== FBXL18 (F-box and leucine rich repeat protein 18) in Sus scrofa ==

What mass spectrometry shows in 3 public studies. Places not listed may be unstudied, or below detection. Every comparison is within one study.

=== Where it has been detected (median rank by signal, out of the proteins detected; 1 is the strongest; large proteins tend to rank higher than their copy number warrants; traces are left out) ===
- caudate nucleus | no. 3100 of 5100 (1 study)
- pituitary gland | no. 4000 of 6400 (1 study)
- pancreatic ductal organoids | no. 5200 of 8300 (1 study)